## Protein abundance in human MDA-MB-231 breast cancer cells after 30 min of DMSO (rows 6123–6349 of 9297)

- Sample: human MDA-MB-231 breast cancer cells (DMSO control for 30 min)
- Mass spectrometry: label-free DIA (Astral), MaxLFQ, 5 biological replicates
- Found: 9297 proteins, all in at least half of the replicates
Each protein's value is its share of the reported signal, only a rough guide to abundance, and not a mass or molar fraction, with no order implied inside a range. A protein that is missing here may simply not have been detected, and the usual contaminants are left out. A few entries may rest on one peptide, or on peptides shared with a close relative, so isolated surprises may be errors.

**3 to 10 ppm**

| Symbol | Name |
| --- | --- |
| ABHD4 | (Lyso)-N-acylphosphatidylethanolamine lipase |
| ABL2 | Tyrosine-protein kinase ABL2 |
| ABTB1 | Ankyrin repeat and BTB/POZ domain-containing protein 1 |
| ACD | Adrenocortical dysplasia protein homolog |
| ACTR6 | Actin-related protein 6 |
| AGFG2 | Arf-GAP domain and FG repeat-containing protein 2 |
| AKT3 | RAC-gamma serine/threonine-protein kinase |
| ALKBH8 | tRNA (carboxymethyluridine(34)-5-O)-methyltransferase ALKBH8 |
| AP1AR | AP-1 complex-associated regulatory protein |
| APC | Adenomatous polyposis coli protein |
| ARAP3 | Arf-GAP with Rho-GAP domain, ANK repeat and PH domain-containing protein 3 |
| ARG2 | Arginase-2, mitochondrial |
| ARHGAP42 | Rho GTPase-activating protein 42 |
| ARID4A | AT-rich interactive domain-containing protein 4A |
| ASAP3 | Arf-GAP with SH3 domain, ANK repeat and PH domain-containing protein 3 |
| ASB6 | Ankyrin repeat and SOCS box protein 6 |
| ATF7IP | Activating transcription factor 7-interacting protein 1 |
| ATG4B | Cysteine protease ATG4B |
| ATP13A3 | Polyamine-transporting ATPase 13A3 |
| ATP9B | Probable phospholipid-transporting ATPase IIB |
| AUH | Methylglutaconyl-CoA hydratase, mitochondrial |
| B4GALT5 | Beta-1,4-galactosyltransferase 5 |
| BACH1 | Transcription regulator protein BACH1 |
| BCLAF3 | BCLAF1 and THRAP3 family member 3 |
| BORCS8 | BLOC-1-related complex subunit 8 |
| BRAF | Serine/threonine-protein kinase B-raf |
| C1orf52 | UPF0690 protein C1orf52 |
| C9orf40 | Uncharacterized protein C9orf40 |
| CACNA2D1 | Voltage-dependent calcium channel subunit alpha-2/delta-1 |
| CCDC127 | Coiled-coil domain-containing protein 127 |
| CCM2 | Cerebral cavernous malformations 2 protein |
| CEBPB | CCAAT/enhancer-binding protein beta |
| CENPH | Centromere protein H |
| CEP76 | Centrosomal protein of 76 kDa |
| CERCAM | Inactive glycosyltransferase 25 family member 3 |
| CHPF2 | Chondroitin sulfate glucuronyltransferase |
| CHST11 | Carbohydrate sulfotransferase 11 |
| CIB1 | Calcium and integrin-binding protein 1 |
| CIR1 | Corepressor interacting with RBPJ 1 |
| CLEC16A | Protein CLEC16A |
| CNNM3 | Metal transporter CNNM3 |
| COQ10B | Coenzyme Q-binding protein COQ10 homolog B, mitochondrial |
| COQ6 | Ubiquinone biosynthesis monooxygenase COQ6, mitochondrial |
| CRADD | Death domain-containing protein CRADD |
| CSPG4 | Chondroitin sulfate proteoglycan 4 |
| CTDSPL | CTD small phosphatase-like protein |
| CTSF | Cathepsin F |
| CTU2 | Cytoplasmic tRNA 2-thiolation protein 2 |
| CWC25 | Pre-mRNA-splicing factor CWC25 homolog |
| CWF19L2 | CWF19-like protein 2 |
| DAAM1 | Disheveled-associated activator of morphogenesis 1 |
| DENND11 | DENN domain-containing protein 11 |
| DMXL1 | DmX-like protein 1 |
| DNAJB9 | DnaJ homolog subfamily B member 9 |
| DNAJC6 | Auxilin |
| DOT1L | Histone-lysine N-methyltransferase, H3 lysine-79 specific |
| DPYSL3 | Dihydropyrimidinase-related protein 3 |
| DTX2 | Probable E3 ubiquitin-protein ligase DTX2 |
| EARS2 | Nondiscriminating glutamyl-tRNA synthetase EARS2, mitochondrial |
| EGFL7 | Epidermal growth factor-like protein 7 |
| ELK1 | ETS domain-containing protein Elk-1 |
| EP400 | E1A-binding protein p400 |
| F2R | Proteinase-activated receptor 1 |
| FAIM | Fas apoptotic inhibitory molecule 1 |
| FAM133B | Protein FAM133B |
| FAM234A | Protein FAM234A |
| FAM83D | Protein FAM83D |
| FAS | Tumor necrosis factor receptor superfamily member 6 |
| FASTKD3 | FAST kinase domain-containing protein 3, mitochondrial |
| FAT4 | Protocadherin Fat 4 |
| FILIP1 | Filamin-A-interacting protein 1 |
| FIRRM | FIGNL1-interacting regulator of recombination and mitosis |
| FUT11 | GDP-fucose protein O-fucosyltransferase 4 |
| FXYD5 | FXYD domain-containing ion transport regulator 5 |
| G6PC3 | Glucose-6-phosphatase 3 |
| GATB | Glutamyl-tRNA(Gln) amidotransferase subunit B, mitochondrial |
| GCAT | 2-amino-3-ketobutyrate coenzyme A ligase, mitochondrial |
| GFM2 | Ribosome-releasing factor 2, mitochondrial |
| GGT5 | Glutathione hydrolase 5 proenzyme |
| GMIP | GEM-interacting protein |
| GNA15 | Guanine nucleotide-binding protein subunit alpha-15 |
| GPATCH1 | G patch domain-containing protein 1 |
| GPC6 | Glypican-6 |
| GPSM2 | G-protein-signaling modulator 2 |
| GSTCD | Glutathione S-transferase C-terminal domain-containing protein |
| HACD2 | Very-long-chain (3R)-3-hydroxyacyl-CoA dehydratase 2 |
| HCLS1 | Hematopoietic lineage cell-specific protein |
| HERPUD1 | Homocysteine-responsive endoplasmic reticulum-resident ubiquitin-like domain member 1 protein |
| HPS5 | BLOC-2 complex member HPS5 |
| HPSE | Heparanase |
| HSPB8 | Heat shock protein beta-8 |
| HYCC1 | Hyccin |
| ICOSLG | ICOS ligand |
| INPP4A | Inositol polyphosphate-4-phosphatase type I A |
| INTS15 | Integrator complex subunit 15 |
| IRAK4 | Interleukin-1 receptor-associated kinase 4 |
| KANK1 | KN motif and ankyrin repeat domain-containing protein 1 |
| KBTBD2 | Kelch repeat and BTB domain-containing protein 2 |
| KLHDC4 | Kelch domain-containing protein 4 |
| L2HGDH | L-2-hydroxyglutarate dehydrogenase, mitochondrial |
| LAMA4 | Laminin subunit alpha-4 |
| LCOR | Ligand-dependent corepressor |
| LDAH | Lipid droplet-associated hydrolase |
| LPCAT4 | Lysophospholipid acyltransferase LPCAT4 |
| MAML2 | Mastermind-like protein 2 |
| MAP3K4 | Mitogen-activated protein kinase kinase kinase 4 |
| MAP4K3 | Mitogen-activated protein kinase kinase kinase kinase 3 |
| MARS2 | Methionine--tRNA ligase, mitochondrial |
| MEF2D | Myocyte-specific enhancer factor 2D |
| METTL1 | tRNA (guanine-N(7)-)-methyltransferase |
| MID1IP1 | Mid1-interacting protein 1 |
| MIGA2 | Mitoguardin 2 |
| MINDY4 | Probable ubiquitin carboxyl-terminal hydrolase MINDY-4 |
| MIS18BP1 | Mis18-binding protein 1 |
| MMS22L | Protein MMS22-like |
| MOB3A | MOB kinase activator 3A |
| MRPL42 | Large ribosomal subunit protein mL42 |
| MUC1 | Mucin-1 |
| NBEA | Neurobeachin |
| NCOA3 | Nuclear receptor coactivator 3 |
| NEK1 | Serine/threonine-protein kinase Nek1 |
| NEPRO | Nucleolus and neural progenitor protein |
| NSUN4 | 5-cytosine rRNA methyltransferase NSUN4 |
| OBSL1 | Obscurin-like protein 1 |
| OGFOD3 | 2-oxoglutarate and iron-dependent oxygenase domain-containing protein 3 |
| ORMDL2 | ORM1-like protein 2 |
| PAG1 | Phosphoprotein associated with glycosphingolipid-enriched microdomains 1 |
| PEX16 | Peroxisomal membrane protein PEX16 |
| PHF8 | Histone lysine demethylase PHF8 |
| PIAS2 | E3 SUMO-protein ligase PIAS2 |
| PIKFYVE | 1-phosphatidylinositol 3-phosphate 5-kinase |
| PKD2 | Polycystin-2 |
| PLEKHA6 | Pleckstrin homology domain-containing family A member 6 |
| PLEKHM2 | Pleckstrin homology domain-containing family M member 2 |
| PLXNA3 | Plexin-A3 |
| PMS1 | PMS1 protein homolog 1 |
| PMS2 | Mismatch repair endonuclease PMS2 |
| POGK | Pogo transposable element with KRAB domain |
| POLG2 | DNA polymerase subunit gamma-2 |
| PPIL2 | RING-type E3 ubiquitin-protein ligase PPIL2 |
| PRKD3 | Serine/threonine-protein kinase D3 |
| PRSS8 | Prostasin |
| PSEN2 | Presenilin-2 |
| PTAR1 | Protein prenyltransferase alpha subunit repeat-containing protein 1 |
| PTGES | Prostaglandin E synthase |
| PTPMT1 | Phosphatidylglycerophosphatase and protein-tyrosine phosphatase 1 |
| QSER1 | Glutamine and serine-rich protein 1 |
| RAB11FIP2 | Rab11 family-interacting protein 2 |
| RAB3IL1 | Guanine nucleotide exchange factor for Rab-3A |
| RAB6C | Ras-related protein Rab-6C |
| RAD17 | Cell cycle checkpoint protein RAD17 |
| RAD51 | DNA repair protein RAD51 homolog 1 |
| RAP2A | Ras-related protein Rap-2a |
| RBM38 | RNA-binding protein 38 |
| RCCD1 | RCC1 domain-containing protein 1 |
| RGS3 | Regulator of G-protein signaling 3 |
| RHOBTB3 | Rho-related BTB domain-containing protein 3 |
| RNF170 | E3 ubiquitin-protein ligase RNF170 |
| RP9 | Retinitis pigmentosa 9 protein |
| RPP14 | Ribonuclease P protein subunit p14 |
| RPP25 | Ribonuclease P protein subunit p25 |
| RPS6KC1 | Ribosomal protein S6 kinase delta-1 |
| RREB1 | Ras-responsive element-binding protein 1 |
| RUBCN | Run domain Beclin-1-interacting and cysteine-rich domain-containing protein |
| RYBP | RING1 and YY1-binding protein |
| SASS6 | Spindle assembly abnormal protein 6 homolog |
| SEC22A | Vesicle-trafficking protein SEC22a |
| SETD1A | Histone-lysine N-methyltransferase SETD1A |
| SFT2D3 | Vesicle transport protein SFT2C |
| SH3BP2 | SH3 domain-binding protein 2 |
| SHB | SH2 domain-containing adapter protein B |
| SIDT2 | SID1 transmembrane family member 2 |
| SLC25A25 | Mitochondrial adenyl nucleotide antiporter SLC25A25 |
| SLC35B1 | Solute carrier family 35 member B1 |
| SLC39A8 | Metal cation symporter ZIP8 |
| SLF2 | SMC5-SMC6 complex localization factor protein 2 |
| SMC5 | Structural maintenance of chromosomes protein 5 |
| SMPDL3B | Acid sphingomyelinase-like phosphodiesterase 3b |
| SPATS2 | Spermatogenesis-associated serine-rich protein 2 |
| SPEN | Msx2-interacting protein |
| SPNS1 | Protein spinster homolog 1 |
| SPTY2D1 | Protein SPT2 homolog |
| SRCAP | Helicase SRCAP |
| SS18L1 | Calcium-responsive transactivator |
| STING1 | Stimulator of interferon genes protein |
| STK11IP | Serine/threonine-protein kinase 11-interacting protein |
| STRIP2 | Striatin-interacting protein 2 |
| SUOX | Sulfite oxidase, mitochondrial |
| TAB2 | TGF-beta-activated kinase 1 and MAP3K7-binding protein 2 |
| TAB3 | TGF-beta-activated kinase 1 and MAP3K7-binding protein 3 |
| TADA2B | Transcriptional adapter 2-beta |
| TAF2 | Transcription initiation factor TFIID subunit 2 |
| TANGO6 | Transport and Golgi organization protein 6 homolog |
| TANK | TRAF family member-associated NF-kappa-B activator |
| TBPL1 | TATA box-binding protein-like 1 |
| TCEA3 | Transcription elongation factor A protein 3 |
| TDP1 | Tyrosyl-DNA phosphodiesterase 1 |
| TEX2 | Testis-expressed protein 2 |
| TFPI2 | Tissue factor pathway inhibitor 2 |
| TIMM10B | Mitochondrial import inner membrane translocase subunit Tim10 B |
| TLR3 | Toll-like receptor 3 |
| TPST2 | Protein-tyrosine sulfotransferase 2 |
| TRABD | TraB domain-containing protein |
| TRMT61B | tRNA (adenine(58)-N(1))-methyltransferase, mitochondrial |
| TSKU | Tsukushi |
| TTC33 | Tetratricopeptide repeat protein 33 |
| TXNIP | Thioredoxin-interacting protein |
| TYW3 | tRNA wybutosine-synthesizing protein 3 homolog |
| UBR3 | E3 ubiquitin-protein ligase UBR3 |
| UCK1 | Uridine-cytidine kinase 1 |
| USP34 | Ubiquitin carboxyl-terminal hydrolase 34 |
| VARS2 | Valine--tRNA ligase, mitochondrial |
| VLDLR | Very low-density lipoprotein receptor |
| VNN1 | Pantetheinase |
| VPS13B | Intermembrane lipid transfer protein VPS13B |
| WDR37 | WD repeat-containing protein 37 |
| WDR54 | WD repeat-containing protein 54 |
| WDR73 | Integrator complex assembly factor WDR73 |
| WWC1 | Protein KIBRA |
| WWC3 | Protein WWC3 |
| XPNPEP3 | Xaa-Pro aminopeptidase 3 |
| ZCCHC9 | Zinc finger CCHC domain-containing protein 9 |
| ZDHHC17 | Palmitoyltransferase ZDHHC17 |
| ZFC3H1 | Zinc finger C3H1 domain-containing protein |
| ZMYM2 | Zinc finger MYM-type protein 2 |
| ZNF512B | Zinc finger protein 512B |
| ZNRF2 | E3 ubiquitin-protein ligase ZNRF2 |